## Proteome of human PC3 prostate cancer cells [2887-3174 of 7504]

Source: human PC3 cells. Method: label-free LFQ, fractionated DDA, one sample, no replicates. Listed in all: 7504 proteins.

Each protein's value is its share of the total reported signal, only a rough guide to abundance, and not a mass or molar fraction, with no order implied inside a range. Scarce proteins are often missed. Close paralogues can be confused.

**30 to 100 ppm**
Iron-sulfur clusters transporter ABCB7, mitochondrial (ABCB7); Multidrug resistance-associated protein 1 (ABCC1); Abl interactor 2 (ABI2); Short-chain specific acyl-CoA dehydrogenase, mitochondrial (ACADS); Acyl-coenzyme A thioesterase 13 (ACOT13); Actin-related protein 10 (ACTR10); Delta-aminolevulinic acid dehydratase (ALAD); Methylmalonate-semialdehyde/malonate-semialdehyde dehydrogenase [acylating], mitochondrial (ALDH6A1); RNA demethylase ALKBH5 (ALKBH5); tRNA endonuclease ANKZF1 (ANKZF1).
Methylthioribulose-1-phosphate dehydratase (APIP); Rho guanine nucleotide exchange factor 7 (ARHGEF7); ADP-ribosylation factor-like protein 6-interacting protein 4 (ARL6IP4); Armadillo-like helical domain-containing protein 3 (ARMH3); Argininosuccinate lyase (ASL); Outer mitochondrial transmembrane helix translocase (ATAD1); Autophagy-related protein 9A (ATG9A); Plasma membrane calcium-transporting ATPase 4 (ATP2B4); ATPase inhibitor, mitochondrial (ATP5IF1); Asparaginyl-tRNA synthetase (B3KPX5).
BH3-interacting domain death agonist (B3KT21); BAG family molecular chaperone regulator 5 (BAG5); BAR/IMD domain-containing adapter protein 2 (BAIAP2); Integrator complex assembly factor BRAT1 (BRAT1); Bromodomain-containing protein 2 (BRD2); 18S rRNA (guanine-N(7))-methyltransferase (BUD23); Caskin-2 (CASKIN2); Vacuolar fusion protein CCZ1 homolog (CCZ1/CCZ1B); CGG triplet repeat-binding protein 1 (CGGBP1); Chromodomain-helicase-DNA-binding protein 1 (CHD1).
Chromodomain-helicase-DNA-binding protein 8 (CHD8); Charged multivesicular body protein 7 (CHMP7); CCR4-NOT transcription complex subunit 3 (CNOT3); Cytochrome c oxidase assembly factor 3 homolog, mitochondrial (COA3); Conserved oligomeric Golgi complex subunit 3 (COG3); COP9 signalosome complex subunit 7b (COPS7B); Coronin-7 (CORO7); Cytochrome c oxidase subunit 7A2-like, mitochondrial (COX7A2L); Serine/threonine-protein phosphatase CPPED1 (CPPED1); Cathepsin Z (CTSZ).
Phospholipase DDHD1 (DDHD1); DDRGK domain-containing protein 1 (DDRGK1); Probable ATP-dependent RNA helicase DDX10 (DDX10); Sphingolipid delta(4)-desaturase DES1 (DEGS1); ATP-dependent RNA helicase DHX29 (DHX29); ATP-dependent RNA helicase DHX8 (DHX8); Protein diaphanous homolog 2 (DIAPH2); Dimethyladenosine transferase (DIMT1); DnaJ heat shock protein family (Hsp40) member B6 (DNAJB6); Dedicator of cytokinesis protein 5 (DOCK5).
E3 ubiquitin-protein ligase DTX3L (DTX3L); tRNA-dihydrouridine(47) synthase [NAD(P)(+)]-like (DUS3L); Endothelin-converting enzyme 1 (ECE1); Eukaryotic translation initiation factor 4E type 2 (EIF4E2); Endoplasmic reticulum membrane protein complex subunit 7 (EMC7); Endonuclease domain-containing 1 protein (ENDOD1); E1A-binding protein p400 (EP400); Protein 4.1 (EPB41); Epsin-1 (EPN1); Epidermal growth factor receptor kinase substrate 8 (EPS8).
Electron transfer flavoprotein-ubiquinone oxidoreductase, mitochondrial (ETFDH); Exosome complex component RRP45 (EXOSC9); Fanconi anemia group I protein (FANCI); FAST kinase domain-containing protein 2, mitochondrial (FASTKD2); FAST kinase domain-containing protein 5, mitochondrial (FASTKD5); Adrenodoxin, mitochondrial (FDX1); Fermitin family homolog 1 (FERMT1); Formin-binding protein 1-like (FNBP1L); Protein furry homolog-like (FRYL); Follistatin-related protein 1 (FSTL1).
Ganglioside-induced differentiation-associated protein 1 (GDAP1); ADP-ribosylation factor-binding protein GGA3 (GGA3); G patch domain-containing protein 4 (GPATCH4); G patch domain-containing protein 8 (GPATCH8); Glutathione peroxidase 1 (GPX1); Beta-adrenergic receptor kinase 1 (GRK2); General transcription factor 3C polypeptide 4 (GTF3C4); GTP-binding protein 1 (GTPBP1); Glycogenin-1 (GYG1); Histone deacetylase 2 (HDAC2).
Histone deacetylase 4 (HDAC4); Huntingtin-interacting protein 1-related protein (HIP1R); HCLS1-binding protein 3 (HS1BP3); Heat shock 70 kDa protein 14 (HSPA14); Protein HTATIP2 (HTATIP2); Huntingtin (HTT); Integrator complex subunit 7 (INTS7); Interferon regulatory factor 2-binding protein 1 (IRF2BP1); Interferon regulatory factor 3a (IRF3); IST1 homolog (IST1).
Alpha-ketoglutarate dehydrogenase component 4 (KGD4); Kinesin-like protein KIF2C (KIF2C); Laminin subunit beta-3 (LAMB3); Laminin subunit gamma-2 (LAMC2); Inner nuclear membrane protein Man1 (LEMD3); RNA polymerase-associated protein LEO1 (LEO1); Lipolysis-stimulated lipoprotein receptor (LSR); Protein LTV1 homolog (LTV1); Putative RNA-binding protein Luc7-like 1 (LUC7L); Mitotic spindle assembly checkpoint protein MAD1 (MAD1L1).
Alpha-mannosidase 2 (MAN2A1); Microtubule-associated protein 1 light chain 3 beta (MAP1LC3B/MAP1LC3B2); Dual specificity mitogen-activated protein kinase kinase 3 (MAP2K3); Dual specificity mitogen-activated protein kinase kinase 6 (MAP2K6); Calcium uniporter protein, mitochondrial (MCU); tRNA (guanine-N(7)-)-methyltransferase (METTL1); RNA-binding protein MEX3D (MEX3D); Microfibrillar-associated protein 1 (MFAP1); Monoglyceride lipase (MGLL); Large ribosomal subunit protein mL44 (MRPL44).
Large ribosomal subunit protein mL50 (MRPL50); Large ribosomal subunit protein mL53 (MRPL53); Small ribosomal subunit protein mS35 (MRPS35); Mevalonate kinase (MVK); N-alpha-acetyltransferase 20 (NAA20); Nucleoporin NDC1 (NDC1); Kinetochore protein NDC80 homolog (NDC80); NADH dehydrogenase [ubiquinone] 1 alpha subcomplex subunit 12 (NDUFA12); Complex I intermediate-associated protein 30, mitochondrial (NDUFAF1); NADH dehydrogenase [ubiquinone] 1 alpha subcomplex assembly factor 4 (NDUFAF4).
NADH dehydrogenase [ubiquinone] 1 beta subcomplex subunit 9 (NDUFB9); NADH dehydrogenase [ubiquinone] iron-sulfur protein 5 (NDUFS5); Neurofibromin (NF1); Merlin (NF2); Neuroguidin (NGDN); NHL repeat-containing protein 2 (NHLRC2); Nucleolar protein 10 (NOL10); Nucleolar protein 16 (NOP16); Nucleolar protein 9 (NOP9); 5'-nucleotidase domain-containing protein 3 (NT5DC3).
NEDD8 ultimate buster 1 (NUB1); Prolyl 3-hydroxylase OGFOD1 (OGFOD1); Esterase OVCA2 (OVCA2); Protein mono-ADP-ribosyltransferase PARP4 (PARP4); Pericentrin (PCNT); Pyruvate dehydrogenase phosphatase regulatory subunit, mitochondrial (PDPR); Retrotransposon-derived protein PEG10 (PEG10); Serine/threonine-protein kinase N1 (PKN1); Perilipin-4 (PLIN4); Phosphomannomutase 2 (PMM2).
DNA-directed RNA polymerase I subunit RPA43 (POLR1F); Suppressor of SWI4 1 homolog (PPAN); Protein phosphatase 1 regulatory subunit 12C (PPP1R12C); Serine/threonine-protein phosphatase 2B catalytic subunit beta isoform (PPP3CB); DNA primase small subunit (PRIM1); 5'-AMP-activated protein kinase subunit beta-1 (PRKAB1); Protein kinase C (PRKCI); Phosphoribosyl pyrophosphate synthase-associated protein 1 (PRPSAP1); Protein PRRC1 (PRRC1); Dihydropteridine reductase (QDPR).
Ras-related protein Rab-5A (RAB5A); Ras-related protein Rab-5B (RAB5B); Ras-related protein Ral-B (RALB); Retinoblastoma-binding protein 5 (RBBP5); RNA-binding protein 34 (RBM34); RCC1-like G exchanging factor-like protein (RCC1L); RNA 3'-terminal phosphate cyclase-like protein (RCL1); REST corepressor 1 (RCOR1); Replication factor C subunit 1 (RFC1); Ribosomal protein eS27-like (RPS27L).
Ras-related GTP-binding protein C (RRAGC/RRAGD); Ribosomal RNA-processing protein 7 homolog A (RRP7A); SAP30-binding protein (SAP30BP); Small COPII coat GTPase SAR1B (SAR1B); SR-related and CTD-associated factor 8 (SCAF8); Protein SDA1 homolog (SDAD1); Succinate dehydrogenase cytochrome b560 subunit, mitochondrial (SDHC); Neuronal-specific septin-3 (SEPTIN3); Small EDRK-rich factor 2 (SERF2); SH3 domain-binding protein 5-like (SH3BP5L).
Serine hydroxymethyltransferase, cytosolic (SHMT1); Sedoheptulokinase (SHPK); Sodium-coupled neutral amino acid symporter 1 (SLC38A1); Sodium/myo-inositol cotransporter (SLC5A3); Schlafen family member 5 (SLFN5); Mothers against decapentaplegic homolog 4 (SMAD4); Serine/threonine-protein kinase SMG1 (SMG1); Nonsense-mediated mRNA decay factor SMG8 (SMG8); Cytospin-A (SPECC1L); Signal recognition particle 19 kDa protein (SRP19).
Double-stranded RNA-binding protein Staufen homolog 2 (STAU2); Syntaxin-12 (STX12); Surfeit locus protein 4 (SURF4); Antigen peptide transporter 1 (TAP1); TBC1 domain family member 13 (TBC1D13); Tubulin-specific chaperone C (TBCC); tRNA (guanine(6)-N(2))-methyltransferase THUMP3 (THUMPD3); Transmembrane protein 126A (TMEM126A); TATA element modulatory factor (TMF1); Mitochondrial import receptor subunit TOM5 homolog (TOMM5).
Quinone oxidoreductase PIG3 (TP53I3); EKC/KEOPS complex subunit TP53RK (TP53RK); E3 ubiquitin-protein ligase TRIM56 (TRIM56); Triple functional domain protein (TRIO); Tetratricopeptide repeat protein 9C (TTC9C); Tubulin beta-4A chain (TUBB4A); Ubiquitin-like domain-containing CTD phosphatase 1 (UBLCP1); UBX domain-containing protein 7 (UBXN7); Uridine-cytidine kinase 2 (UCK2); Ubiquinol-cytochrome c reductase complex assembly factor 2 (UQCC2).
Protein VAC14 homolog (VAC14); Actin nucleation-promoting factor WASL (WASL); Serine/threonine-protein kinase WNK1 (WNK1); ATPase WRNIP1 (WRNIP1); Zinc finger MYM-type protein 4 (ZMYM4); Zinc finger protein 503 (ZNF503); ZWINT.

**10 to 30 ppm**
Costars family protein ABRACL (ABRACL); Malonate--CoA ligase ACSF3, mitochondrial (ACSF3); Arf-GAP with SH3 domain, ANK repeat and PH domain-containing protein 2 (ASAP2); Autophagy protein 5 (ATG5); glutaminase (B3KM58); Peptidyl-prolyl cis-trans isomerase (B4DN80); Serine hydrolase BPHL (BPHL); Coiled-coil domain-containing protein 93 (CCDC93).
Cyclin-K (CCNK); Cadherin-11 (CDH11); Cyclin-dependent kinase 6 (CDK6); Charged multivesicular body protein 5 (CHMP5); Cyclin-dependent kinases regulatory subunit 1 (CKS1B); Coronin-1A (CORO1A); CTD small phosphatase-like protein 2 (CTDSPL2); Spliceosome-associated protein CWC27 homolog (CWC27).
CWF19-like protein 1 (CWF19L1); Death-associated protein kinase 3 (DAPK3); ATP-dependent RNA helicase DDX51 (DDX51); Focadhesin (FOCAD); GIT ArfGAP 2 (GIT2); GNB2L1; Guanine nucleotide-binding protein G(I)/G(S)/G(O) subunit gamma-12 (GNG12); Guanine nucleotide-binding protein G(I)/G(S)/G(O) subunit gamma-5 (GNG5).
Very-long-chain (3R)-3-hydroxyacyl-CoA dehydratase 2 (HACD2); Hyaluronan mediated motility receptor (HMMR); Heat shock factor protein 1 (HSF1); KH domain-containing, RNA-binding, signal transduction-associated protein 3 (KHDRBS3); Kinesin-like protein KIF14 (KIF14); Kinesin-like protein KIF23 (KIF23); Ragulator complex protein LAMTOR5 (LAMTOR5); Protein LSM14 homolog A (LSM14A).
Alpha-mannosidase 2C1 (MAN2C1); MAP7 domain-containing protein 1 (MAP7D1); Microtubule-associated protein RP/EB family member 3 (MAPRE3); Protein max (MAX); ER membrane protein complex subunit 5 (MMGT1); Large ribosomal subunit protein uL4m (MRPL4); Large ribosomal subunit protein uL29m (MRPL47); Large ribosomal subunit protein mL49 (MRPL49).
Macrophage-stimulating protein receptor (MST1R); Metastasis-associated protein MTA1 (MTA1); E3 ubiquitin-protein ligase MYCBP2 (MYCBP2); Myeloid differentiation primary response protein MyD88 (MYD88); NADH dehydrogenase [ubiquinone] 1 alpha subcomplex subunit 7 (NDUFA7); Protein NEDD1 (NEDD1); Negative elongation factor E (NELFE); Nipped-B-like protein (NIPBL).
N-terminal Xaa-Pro-Lys N-methyltransferase 1 (NTMT1); Nucleolar and spindle-associated protein 1 (NUSAP1); OTU domain-containing protein 4 (OTUD4); 6-phosphofructo-2-kinase/fructose-2,6-bisphosphatase 4 (PFKFB4); Polycystin-1 (PKD1); RNA-binding protein PNO1 (PNO1); Serine/threonine-protein phosphatase 4 regulatory subunit 3A (PPP4R3A); Proline-rich protein PRCC (PRCC).
Polypyrimidine tract-binding protein 3 (PTBP3); Pumilio homolog 2 (PUM2); Ras-related protein Rab-9A (RAB9A); Ras-related protein Rap-2c (RAP2C); RNA-binding protein 26 (RBM26); ATP-dependent DNA helicase Q4 (RECQL4); Receptor expression-enhancing protein 6 (REEP6); Regulator of G-protein signaling 10 (RGS10).
Rho family-interacting cell polarization regulator 1 (RIPOR1); E3 ubiquitin-protein ligase RNF31 (RNF31); Pseudouridylate synthase RPUSD2 (RPUSD2); Scavenger receptor class B member 1 (SCARB1); Signal peptidase complex catalytic subunit SEC11A (SEC11A); Actin-histidine N-methyltransferase (SETD3); Sodium-dependent phosphate transporter 1 (SLC20A1); Metal cation symporter ZIP14 (SLC39A14).
SRSF protein kinase 2 (SRPK2); Transmembrane protein 87A (TMEM87A); TSC22 domain family protein 4 (TSC22D4); Thioredoxin reductase 2, mitochondrial (TXNRD2); Ubiquitin carboxyl-terminal hydrolase 48 (USP48); Vacuolar protein sorting-associated protein 53 homolog (VPS53); WD repeat-containing protein 55 (WDR55); Zinc finger CCCH domain-containing protein 4 (ZC3H4).
Cytoplasmic 60S subunit biogenesis factor ZNF622 (ZNF622).